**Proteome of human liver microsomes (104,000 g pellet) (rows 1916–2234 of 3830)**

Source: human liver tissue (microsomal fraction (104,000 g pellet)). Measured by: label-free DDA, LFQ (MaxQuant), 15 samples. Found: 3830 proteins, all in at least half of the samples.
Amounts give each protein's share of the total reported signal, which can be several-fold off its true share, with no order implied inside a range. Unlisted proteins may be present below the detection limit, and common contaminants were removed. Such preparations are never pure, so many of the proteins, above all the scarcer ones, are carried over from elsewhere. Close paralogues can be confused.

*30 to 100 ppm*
ABCF3 (ATP-binding cassette sub-family F member 3); AGXT2 (Alanine--glyoxylate aminotransferase 2, mitochondrial): annotated in: mitochondrion; ALDH18A1 (Delta-1-pyrroline-5-carboxylate synthase): annotated in: mitochondrion; ALPL (Alkaline phosphatase, tissue-nonspecific isozyme): annotated in: cell membrane and extracellular vesicle membrane; ARFIP1 (Arfaptin-1): annotated in: Golgi; C7 (Complement component C7): annotated in: secreted and target cell membrane; CD9 (CD9 antigen): annotated in: cell membrane and membrane; CDH1 (Cadherin-1): annotated in: cell junction and adherens junction; CHCHD6 (MICOS complex subunit MIC25): annotated in: mitochondrion; CLPTM1L (Lipid scramblase CLPTM1L): annotated in: endoplasmic reticulum; COMMD2 (COMM domain-containing protein 2): annotated in: cytoplasm; COMMD3 (COMM domain-containing protein 3): annotated in: cytoplasm and nucleus; COMMD5 (COMM domain-containing protein 5): annotated in: cytoplasm and nucleus; COMMD9 (COMM domain-containing protein 9): annotated in: nucleus and cytoplasmic vesicle; COMTD1 (Catechol O-methyltransferase domain-containing protein 1): annotated in: membrane; CTSA (Lysosomal protective protein): annotated in: lysosome; CTSC (Dipeptidyl peptidase 1): annotated in: lysosome; CTSL (Procathepsin L): annotated in: lysosome and apical cell membrane; DAG1 (Dystroglycan 1): annotated in: secreted and extracellular space; DCAF11 (DDB1- and CUL4-associated factor 11); DENND10/DENND10P1 (DENN domain-containing protein 10): annotated in: late endosome; DYNC1I2 (Cytoplasmic dynein 1 intermediate chain 2): annotated in: cytoplasm and cytoskeleton; ELMO1 (Engulfment and cell motility protein 1): annotated in: cytoplasm and cell membrane; ENG (Endoglin): annotated in: cell membrane; EPM2A (Laforin): annotated in: cytoplasm and endoplasmic reticulum; G6PC1 (Glucose-6-phosphatase catalytic subunit 1): annotated in: endoplasmic reticulum.
GCLC (Glutamate--cysteine ligase catalytic subunit); GIMAP5 (GTPase IMAP family member 5): annotated in: lysosome and endosome; GLS2 (Glutaminase liver isoform, mitochondrial): annotated in: mitochondrion; GNAO1 (Guanine nucleotide-binding protein G(o) subunit alpha): annotated in: cell membrane and membrane; GNE (Bifunctional UDP-N-acetylglucosamine 2-epimerase/N-acetylmannosamine kinase): annotated in: cytoplasm and cytosol; GOLGA5 (Golgin subfamily A member 5): annotated in: Golgi; GOLT1B (Vesicle transport protein GOT1B): annotated in: Golgi; GSTP1 (Glutathione S-transferase P): annotated in: cytoplasm and mitochondrion; HECTD3 (E3 ubiquitin-protein ligase HECTD3): annotated in: cytoplasm and perinuclear region; HLA-DQB1 (HLA class II histocompatibility antigen, DQ beta 1 chain): annotated in: cell membrane and endoplasmic reticulum; HNRNPUL2 (Heterogeneous nuclear ribonucleoprotein U-like protein 2): annotated in: nucleus; HPGD (15-hydroxyprostaglandin dehydrogenase [NAD(+)]): annotated in: cytoplasm; INSR (Insulin receptor): annotated in: cell membrane and late endosome; KDELR2/KDELR1 (ER lumen protein-retaining receptor 2): annotated in: endoplasmic reticulum and Golgi; LLGL2 (LLGL scribble cell polarity complex component 2): annotated in: cytoplasm; LMF1 (Lipase maturation factor 1): annotated in: endoplasmic reticulum; LRRC40 (Leucine-rich repeat-containing protein 40); LUM (Lumican): annotated in: secreted and extracellular space; MAVS (Mitochondrial antiviral-signaling protein): annotated in: mitochondrion and peroxisome; OPA3 (Optic atrophy 3 protein): annotated in: mitochondrion; OXSR1 (Serine/threonine-protein kinase OSR1): annotated in: cytoplasm; PECAM1 (Platelet endothelial cell adhesion molecule): annotated in: cell membrane and membrane raft; PEX16 (Peroxisomal membrane protein PEX16): annotated in: peroxisome; PEX19/DCAF8 (Peroxisomal biogenesis factor 19): annotated in: cytoplasm and peroxisome; PGLYRP2 (N-acetylmuramoyl-L-alanine amidase): annotated in: secreted and membrane; PI4KA (Phosphatidylinositol 4-kinase alpha): annotated in: cytoplasm and cell membrane.
PLOD1 (Procollagen-lysine,2-oxoglutarate 5-dioxygenase 1): annotated in: rough endoplasmic reticulum membrane; PLXNB1 (Plexin-B1): annotated in: cell membrane and secreted; RAB17 (Ras-related protein Rab-17): annotated in: recycling endosome membrane and melanosome; RETREG2 (Reticulophagy regulator 2): annotated in: endoplasmic reticulum; SEC16A (Protein transport protein Sec16A): annotated in: endoplasmic reticulum and Golgi; SELENOT (Thioredoxin reductase-like selenoprotein T): annotated in: endoplasmic reticulum; SERPINA4 (Kallistatin): annotated in: secreted; SKIC2 (Superkiller complex protein 2): annotated in: nucleus and cytoplasm; SLC25A25 (Mitochondrial adenyl nucleotide antiporter SLC25A25): annotated in: mitochondrion; SLC30A7 (Zinc transporter 7): annotated in: Golgi and cytoplasmic vesicle; SLC39A7 (Zinc transporter SLC39A7): annotated in: endoplasmic reticulum and Golgi; SNAP29 (Synaptosomal-associated protein 29): annotated in: cytoplasm and Golgi; SNX9 (Sorting nexin-9): annotated in: cytoplasmic vesicle membrane and cell membrane; STARD10 (START domain-containing protein 10): annotated in: cell projection and cilium; STX18 (Syntaxin-18): annotated in: endoplasmic reticulum and Golgi; SURF1 (Surfeit locus protein 1): annotated in: mitochondrion; TBCA (Tubulin-specific chaperone A): annotated in: cytoplasm and cytoskeleton; TEX264 (Testis-expressed protein 264): annotated in: endoplasmic reticulum and cytoplasmic vesicle; TIMM8B (Mitochondrial import inner membrane translocase subunit Tim8 B): annotated in: mitochondrion; TJP2 (Tight junction protein 2): annotated in: cell junction and adherens junction; TMEM135 (Transmembrane protein 135): annotated in: mitochondrion and peroxisome; TMEM167A (Protein kish-A): annotated in: Golgi; TMEM176B (Transmembrane protein 176B): annotated in: nucleus; TOMM7 (Mitochondrial import receptor subunit TOM7 homolog): annotated in: mitochondrion; TOR1B (Torsin-1B): annotated in: endoplasmic reticulum and nucleus; TPT1 (Translationally-controlled tumor protein): annotated in: cytoplasm.
UBE2I (SUMO-conjugating enzyme UBC9): annotated in: nucleus and cytoplasm; VAMP8 (Vesicle-associated membrane protein 8): annotated in: lysosome and early endosome membrane; WASHC2A (WASH complex subunit 2A): annotated in: early endosome membrane and cell membrane; WDFY1 (WD repeat and FYVE domain-containing protein 1): annotated in: early endosome; WNK1 (Serine/threonine-protein kinase WNK1): annotated in: cytoplasm and nucleus; YIPF3 (Protein YIPF3): annotated in: cell membrane and cytoplasm.

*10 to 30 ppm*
ABHD12 (Lysophosphatidylserine lipase ABHD12): annotated in: endoplasmic reticulum; ABHD15 (Protein ABHD15): annotated in: secreted; ACBD3 (Golgi resident protein GCP60): annotated in: Golgi and mitochondrion; ACSF3 (Malonate--CoA ligase ACSF3, mitochondrial): annotated in: mitochondrion; ACSL4 (Long-chain-fatty-acid--CoA ligase 4): annotated in: mitochondrion and peroxisome; ACSS2 (Acetyl-coenzyme A synthetase, cytoplasmic): annotated in: cytoplasm and cytosol; ADAM10 (Disintegrin and metalloproteinase domain-containing protein 10): annotated in: cell membrane and Golgi; ADAR (Double-stranded RNA-specific adenosine deaminase): annotated in: cytoplasm and nucleus; ADD1 (Alpha-adducin): annotated in: cytoplasm and cytoskeleton; AFM (Afamin): annotated in: secreted; AGFG1 (Arf-GAP domain and FG repeat-containing protein 1): annotated in: nucleus and cytoplasmic vesicle; AK1 (Adenylate kinase isoenzyme 1): annotated in: cytoplasm; ALG1 (Chitobiosyldiphosphodolichol beta-mannosyltransferase): annotated in: endoplasmic reticulum; ALG9 (Alpha-1,2-mannosyltransferase ALG9): annotated in: endoplasmic reticulum; ALYREF (THO complex subunit 4): annotated in: nucleus and cytoplasm; ANO10 (Anoctamin-10): annotated in: cell membrane; ANO6 (Anoctamin-6): annotated in: cell membrane; ANXA13 (Annexin A13): annotated in: apical cell membrane and cell membrane; APOM (Apolipoprotein M): annotated in: secreted; APOO (MICOS complex subunit MIC26): annotated in: mitochondrion and secreted; AQP11 (Aquaporin-11): annotated in: endoplasmic reticulum and cytoplasmic vesicle membrane; ARSA (Arylsulfatase A): annotated in: endoplasmic reticulum and lysosome; ATP6AP1 (V-type proton ATPase subunit S1): annotated in: endoplasmic reticulum and cytoplasmic vesicle; ATP7B (Copper-transporting ATPase 2): annotated in: Golgi and late endosome; AUH (Methylglutaconyl-CoA hydratase, mitochondrial): annotated in: mitochondrion; BBOX1 (Gamma-butyrobetaine dioxygenase): annotated in: cytoplasm; BID (BH3-interacting domain death agonist): annotated in: cytoplasm and mitochondrion; BPI (Bactericidal permeability-increasing protein): annotated in: secreted and cytoplasmic granule membrane; BPNT2 (Golgi-resident adenosine 3',5'-bisphosphate 3'-phosphatase): annotated in: Golgi.
BRI3BP (BRI3-binding protein): annotated in: mitochondrion; BTD (Biotinidase): annotated in: secreted and extracellular space; C1RL (Complement C1r subcomponent-like protein): annotated in: secreted; CACYBP (Calcyclin-binding protein): annotated in: nucleus and cytoplasm; CAPZA2 (F-actin-capping protein subunit alpha-2); CASK (Peripheral plasma membrane protein CASK): annotated in: nucleus and cytoplasm; CCDC124 (Coiled-coil domain-containing protein 124): annotated in: cytoplasm and cytoskeleton; CD44 (CD44 antigen): annotated in: cell membrane and cell projection; CFHR1 (Complement factor H-related protein 1): annotated in: secreted; CHP1 (Calcineurin B homologous protein 1): annotated in: nucleus and cytoplasm; CHPT1 (Cholinephosphotransferase 1): annotated in: Golgi; CHST13 (Carbohydrate sulfotransferase 13): annotated in: Golgi; CLRN3 (Clarin-3): annotated in: membrane; COMMD10 (COMM domain-containing protein 10): annotated in: cytoplasm and nucleus; COX20 (Cytochrome c oxidase assembly protein COX20, mitochondrial): annotated in: mitochondrion; CPPED1 (Serine/threonine-protein phosphatase CPPED1): annotated in: cytoplasm; CPVL (Probable serine carboxypeptidase CPVL); CRELD2 (Protein disulfide isomerase CRELD2): annotated in: endoplasmic reticulum; CTTN (Src substrate cortactin): annotated in: cytoplasm and cytoskeleton; CYP1A1 (Cytochrome P450 1A1): annotated in: endoplasmic reticulum and mitochondrion; DCUN1D1 (DCN1-like protein 1): annotated in: nucleus and cytoplasm; DDX60 (Probable ATP-dependent RNA helicase DDX60): annotated in: cytoplasm; DHRS2 (Dehydrogenase/reductase SDR family member 2, mitochondrial): annotated in: mitochondrion and nucleus; DHX15 (ATP-dependent RNA helicase DHX15): annotated in: nucleus and nucleolus; DHX29 (ATP-dependent RNA helicase DHX29): annotated in: cytoplasm; DIO1 (Type I iodothyronine deiodinase): annotated in: cell membrane and endoplasmic reticulum; DLG1 (Disks large homolog 1): annotated in: cell membrane and basolateral cell membrane; EEF1E1 (Eukaryotic translation elongation factor 1 epsilon-1): annotated in: cytoplasm and cytosol; EHBP1 (EH domain-binding protein 1): annotated in: cytoplasm and membrane.
EIF2B2 (Translation initiation factor eIF2B subunit beta): annotated in: cytoplasm and cytosol; EIF2B4 (Translation initiation factor eIF2B subunit delta): annotated in: cytoplasm and cytosol; EIF6 (Eukaryotic translation initiation factor 6): annotated in: cytoplasm and nucleus; EMC2 (ER membrane protein complex subunit 2): annotated in: endoplasmic reticulum; EMC3 (ER membrane protein complex subunit 3): annotated in: endoplasmic reticulum; EPB41L5 (Band 4.1-like protein 5): annotated in: cytoplasm and cell junction; EPN1 (Epsin-1): annotated in: cytoplasm and cell membrane; EPS15 (Epidermal growth factor receptor substrate 15): annotated in: cytoplasm and cell membrane; ERGIC2 (Endoplasmic reticulum-Golgi intermediate compartment protein 2): annotated in: endoplasmic reticulum and Golgi; ERLEC1 (Endoplasmic reticulum lectin 1): annotated in: endoplasmic reticulum; EWSR1 (RNA-binding protein EWS): annotated in: nucleus and cytoplasm; FAHD1 (Oxaloacetate tautomerase FAHD1, mitochondrial): annotated in: mitochondrion and cytoplasm; FAHD2A/FAHD2B (Oxaloacetate tautomerase FAHD2A, mitochondrial): annotated in: mitochondrion; FAM98C (Protein FAM98C); FDX1 (Adrenodoxin, mitochondrial): annotated in: mitochondrion; FHL1 (Four and a half LIM domains protein 1): annotated in: cytoplasm and nucleus; FMC1/LUC7L2 (Protein FMC1 homolog): annotated in: mitochondrion; G3BP2 (Ras GTPase-activating protein-binding protein 2): annotated in: cytoplasm and stress granule; GALM (Galactose mutarotase): annotated in: cytoplasm; GALT (Galactose-1-phosphate uridylyltransferase); GGT7 (Glutathione hydrolase 7): annotated in: membrane; GLOD4 (Glyoxalase domain-containing protein 4): annotated in: mitochondrion; GLYATL1 (Glycine N-acyltransferase-like protein 1); GNG2 (Guanine nucleotide-binding protein G(I)/G(S)/G(O) subunit gamma-2): annotated in: cell membrane; GOLGA2 (Golgin subfamily A member 2): annotated in: Golgi and endoplasmic reticulum; GOLGB1 (Golgin subfamily B member 1): annotated in: Golgi; GOLPH3 (Golgi phosphoprotein 3): annotated in: Golgi and mitochondrion; GOSR1 (Golgi SNAP receptor complex member 1): annotated in: Golgi; GPHN (Gephyrin): annotated in: postsynaptic cell membrane and cell membrane.
GPX1 (Glutathione peroxidase 1): annotated in: cytoplasm and mitochondrion; H1-10 (Histone H1.10): annotated in: nucleus and chromosome; HBA2; HDHD3 (Haloacid dehalogenase-like hydrolase domain-containing protein 3); HNRNPAB (Heterogeneous nuclear ribonucleoprotein A/B): annotated in: nucleus and cytoplasm; HPR (Haptoglobin-related protein): annotated in: secreted; IBA57 (Iron-sulfur cluster assembly factor IBA57, mitochondrial): annotated in: mitochondrion; IFI35 (Interferon-induced 35 kDa protein): annotated in: cytoplasm and nucleus; IGKV1-5 (Immunoglobulin kappa variable 1-5): annotated in: secreted and cell membrane; IGKV4-1 (Immunoglobulin kappa variable 4-1): annotated in: secreted and cell membrane; INF2 (Inverted formin-2): annotated in: cytoplasm and perinuclear region; INPP5K (Inositol polyphosphate 5-phosphatase K): annotated in: endoplasmic reticulum and cytoplasm; IST1 (IST1 homolog): annotated in: cytoplasmic vesicle and cytoplasm; ITCH (E3 ubiquitin-protein ligase Itchy homolog): annotated in: cell membrane and cytoplasm; ITGB3 (Integrin beta-3): annotated in: cell membrane and cell projection; ITGB5 (Integrin beta-5): annotated in: cell membrane; ITIH3 (Inter-alpha-trypsin inhibitor heavy chain H3): annotated in: secreted; JCHAIN (Immunoglobulin J chain): annotated in: secreted; KIAA0319L (Dyslexia-associated protein KIAA0319-like protein): annotated in: cytoplasmic granule membrane and Golgi; KIF5B (Kinesin-1 heavy chain): annotated in: cytoplasm and cytoskeleton; LAMTOR1 (Ragulator complex protein LAMTOR1): annotated in: lysosome and late endosome membrane; LAMTOR5 (Ragulator complex protein LAMTOR5): annotated in: lysosome and cytoplasm; LANCL1 (Glutathione S-transferase LANCL1): annotated in: cytoplasm and cell membrane; LDHB (L-lactate dehydrogenase B chain): annotated in: cytoplasm and mitochondrion; LETMD1 (LETM1 domain-containing protein 1): annotated in: mitochondrion and nucleus; LGALS9 (Galectin-9): annotated in: cytoplasm and nucleus; LHPP (Phospholysine phosphohistidine inorganic pyrophosphate phosphatase): annotated in: cytoplasm and nucleus; LIPC (Hepatic triacylglycerol lipase): annotated in: secreted; LRBA (Lipopolysaccharide-responsive and beige-like anchor protein): annotated in: cell membrane and endoplasmic reticulum.
LRRFIP1 (Leucine-rich repeat flightless-interacting protein 1): annotated in: nucleus and cytoplasm; MACROD1 (ADP-ribose glycohydrolase MACROD1): annotated in: nucleus; MAP2K1 (Dual specificity mitogen-activated protein kinase kinase 1): annotated in: cytoplasm and cytoskeleton; MBOAT7 (Membrane-bound acylglycerophosphatidylinositol O-acyltransferase MBOAT7): annotated in: endoplasmic reticulum; MCTS1 (Malignant T-cell-amplified sequence 1): annotated in: cytoplasm; MGAT2 (Alpha-1,6-mannosyl-glycoprotein 2-beta-N-acetylglucosaminyltransferase): annotated in: Golgi; MNDA (Myeloid cell nuclear differentiation antigen): annotated in: nucleus and cytoplasm; MPP1 (55 kDa erythrocyte membrane protein): annotated in: cell membrane and cell projection; MSMO1 (Methylsterol monooxygenase 1): annotated in: endoplasmic reticulum; MT-CO1 (Cytochrome c oxidase subunit 1): annotated in: mitochondrion; MT-CYB (Cytochrome b): annotated in: mitochondrion; MTHFS (5-formyltetrahydrofolate cyclo-ligase): annotated in: cytoplasm; MTM1 (Myotubularin): annotated in: cytoplasm and cell membrane; MTMR10 (Myotubularin-related protein 10); MYADM (Myeloid-associated differentiation marker): annotated in: membrane; MYH14 (Myosin-14); MYLK (Myosin light chain kinase, smooth muscle): annotated in: cytoplasm and cell projection; NAA10 (N-alpha-acetyltransferase 10): annotated in: cytoplasm and nucleus; NAGK (N-acetyl-D-glucosamine kinase); NAXD (ATP-dependent (S)-NAD(P)H-hydrate dehydratase): annotated in: mitochondrion; NCEH1 (Neutral cholesterol ester hydrolase 1): annotated in: cell membrane and microsome; NDUFB6 (NADH dehydrogenase [ubiquinone] 1 beta subcomplex subunit 6): annotated in: mitochondrion; NOS3 (Nitric oxide synthase 3): annotated in: cell membrane and membrane; NQO2 (Ribosyldihydronicotinamide dehydrogenase [quinone]): annotated in: cytoplasm; NUDC (Nuclear migration protein nudC): annotated in: cytoplasm and cytoskeleton; NUDT5 (ADP-sugar pyrophosphatase): annotated in: nucleus; OSBPL8 (Oxysterol-binding protein-related protein 8): annotated in: endoplasmic reticulum and nucleus; OXA1L (Mitochondrial inner membrane protein OXA1L): annotated in: mitochondrion; P3H1 (Prolyl 3-hydroxylase 1): annotated in: endoplasmic reticulum and secreted.
PCMT1 (Protein-L-isoaspartate(D-aspartate) O-methyltransferase): annotated in: cytoplasm and cytosol; PDF (Peptide deformylase, mitochondrial): annotated in: mitochondrion; PDXDC1 (Pyridoxal-dependent decarboxylase domain-containing protein 1); PEPD (Xaa-Pro dipeptidase); PEX11A (Peroxisomal membrane protein 11A): annotated in: peroxisome; PEX6 (Peroxisomal ATPase PEX6): annotated in: cytoplasm and cytosol; PIK3C2A (Phosphatidylinositol 4-phosphate 3-kinase C2 domain-containing subunit alpha): annotated in: cell membrane and cytoplasmic vesicle; PITPNB (Phosphatidylinositol transfer protein beta isoform): annotated in: Golgi and endoplasmic reticulum; PLCG2 (1-phosphatidylinositol 4,5-bisphosphate phosphodiesterase gamma-2): annotated in: membrane raft; PLGRKT (Plasminogen receptor (KT)): annotated in: cell membrane; PLIN2 (Perilipin-2): annotated in: membrane and lipid droplet; PLIN4 (Perilipin-4): annotated in: cell membrane and cytoplasm; PLPBP (Pyridoxal phosphate homeostasis protein); PMVK (Phosphomevalonate kinase): annotated in: cytoplasm and cytosol; POGLUT3 (Protein O-glucosyltransferase 3): annotated in: endoplasmic reticulum; PPA1 (Inorganic pyrophosphatase): annotated in: cytoplasm; PPP2R5D (Serine/threonine-protein phosphatase 2A 56 kDa regulatory subunit delta isoform): annotated in: cytoplasm and nucleus; PRCP (Lysosomal Pro-X carboxypeptidase): annotated in: lysosome; PTPN23 (Tyrosine-protein phosphatase non-receptor type 23): annotated in: nucleus and cytoplasm; RAB35 (Ras-related protein Rab-35): annotated in: cell membrane and membrane; RAB3GAP1 (Rab3 GTPase-activating protein catalytic subunit): annotated in: cytoplasm and endoplasmic reticulum; RAB5A (Ras-related protein Rab-5A): annotated in: cell membrane and early endosome membrane; RAB8B (Ras-related protein Rab-8B): annotated in: cell membrane and cytoplasmic vesicle; RAP2B (Ras-related protein Rap-2b): annotated in: recycling endosome membrane; RFTN1 (Raftlin): annotated in: cell membrane and cytoplasm; RHOT1 (Mitochondrial Rho GTPase 1): annotated in: mitochondrion; RMND1 (Required for meiotic nuclear division protein 1 homolog): annotated in: mitochondrion; RNF185 (E3 ubiquitin-protein ligase RNF185): annotated in: mitochondrion and endoplasmic reticulum; RNPEP (Aminopeptidase B): annotated in: secreted.
RP2 (Protein XRP2): annotated in: cell membrane and cell projection; S100A6 (Protein S100-A6): annotated in: nucleus and cytoplasm; SCAMP1 (Secretory carrier-associated membrane protein 1): annotated in: Golgi and recycling endosome membrane; SDCBP (Syntenin-1): annotated in: cell junction and focal adhesion; SDR39U1 (Epimerase family protein SDR39U1); SELENOP (Selenoprotein P): annotated in: secreted; SERINC1 (Serine incorporator 1): annotated in: endoplasmic reticulum; SH3BGRL3 (SH3 domain-binding glutamic acid-rich-like protein 3): annotated in: cytoplasm and cytosol; SKIC3 (Superkiller complex protein 3): annotated in: cytoplasm and nucleus; SLC12A4 (Solute carrier family 12 member 4): annotated in: cell membrane; SLC25A16 (Solute carrier family 25 member 16): annotated in: mitochondrion; SLC27A1 (Long-chain fatty acid transport protein 1): annotated in: cell membrane and endomembrane system; SLC38A10 (Solute carrier family 38 member 10): annotated in: membrane; SLC43A1 (Large neutral amino acids transporter small subunit 3): annotated in: cell membrane and apical cell membrane; SLK (STE20-like serine/threonine-protein kinase): annotated in: cytoplasm; SNAP23 (Synaptosomal-associated protein 23): annotated in: cell membrane and synapse; SNRNP200 (U5 small nuclear ribonucleoprotein 200 kDa helicase): annotated in: nucleus; SNRPD3 (Small nuclear ribonucleoprotein Sm D3): annotated in: cytoplasm and cytosol; SORBS2 (Sorbin and SH3 domain-containing protein 2): annotated in: cytoplasm and perinuclear region; SPTLC1 (Serine palmitoyltransferase 1): annotated in: endoplasmic reticulum; SRI (Sorcin): annotated in: cytoplasm and sarcoplasmic reticulum membrane; SRP19 (Signal recognition particle 19 kDa protein): annotated in: cytoplasm and nucleus; STRAP (Serine-threonine kinase receptor-associated protein): annotated in: cytoplasm and nucleus; STXBP2 (Syntaxin-binding protein 2); SYNGR2 (Synaptogyrin-2): annotated in: cytoplasmic vesicle membrane and cytoplasmic vesicle; TARS2 (Threonine--tRNA ligase, mitochondrial): annotated in: mitochondrion; TFAM (Transcription factor A, mitochondrial): annotated in: mitochondrion; TGFBI (Transforming growth factor-beta-induced protein ig-h3): annotated in: secreted and extracellular space; THBS1 (Thrombospondin-1): annotated in: secreted and cell surface.
TM9SF1 (Transmembrane 9 superfamily member); TMA7 (Translation machinery-associated protein 7); TMEM11 (Transmembrane protein 11, mitochondrial): annotated in: mitochondrion; TMEM254 (Transmembrane protein 254): annotated in: membrane; TMEM41B (Transmembrane protein 41B): annotated in: endoplasmic reticulum and endomembrane system; TMEM63A (Mechanosensitive cation channel TMEM63A): annotated in: lysosome and early endosome membrane; TMEM70 (Transmembrane protein 70, mitochondrial): annotated in: mitochondrion; TMPO (Lamina-associated polypeptide 2, isoforms beta/gamma): annotated in: nucleus and cytoplasm; TMSB4X (Thymosin beta-4): annotated in: cytoplasm and cytoskeleton; TOM1 (Target of Myb1 membrane trafficking protein): annotated in: cytoplasm and endosome membrane; TOMM5 (Mitochondrial import receptor subunit TOM5 homolog): annotated in: mitochondrion; TPM1 (Tropomyosin 1); TPM4 (Tropomyosin alpha-4 chain): annotated in: cytoplasm and cytoskeleton; TRAPPC3 (Trafficking protein particle complex subunit 3): annotated in: Golgi and endoplasmic reticulum; TRIM28 (Transcription intermediary factor 1-beta): annotated in: nucleus; TRIQK (Triple QxxK/R motif-containing protein): annotated in: endoplasmic reticulum; TUBB2A/TUBB2B (Tubulin beta-2A chain): annotated in: cytoplasm and cytoskeleton; TWF1 (Twinfilin-1): annotated in: cytoplasm and cytoskeleton; TXNDC11 (Thioredoxin domain-containing protein 11): annotated in: endoplasmic reticulum; UBAC2 (Ubiquitin-associated domain-containing protein 2): annotated in: endoplasmic reticulum; UGT2A1 (UDP-glucuronosyltransferase 2A1); USE1 (Vesicle transport protein USE1): annotated in: endoplasmic reticulum; UTRN (Utrophin): annotated in: postsynaptic cell membrane and cytoplasm; VAMP7 (Vesicle-associated membrane protein 7): annotated in: cytoplasmic vesicle and secretory vesicle membrane; VKORC1 (Vitamin K epoxide reductase complex subunit 1): annotated in: endoplasmic reticulum; VPS18 (Vacuolar protein sorting-associated protein 18 homolog): annotated in: late endosome membrane and lysosome; VPS33A (Vacuolar protein sorting-associated protein 33A): annotated in: cytoplasmic vesicle and late endosome membrane; VPS33B (Vacuolar protein sorting-associated protein 33B): annotated in: late endosome membrane and lysosome; VPS4B (Vacuolar protein sorting-associated protein 4B): annotated in: late endosome membrane.
VTI1B (Vesicle transport through interaction with t-SNAREs homolog 1B): annotated in: early endosome membrane and late endosome membrane; YIPF5 (Protein YIPF5): annotated in: endoplasmic reticulum and Golgi; ZW10 (Centromere/kinetochore protein zw10 homolog): annotated in: cytoplasm and endoplasmic reticulum.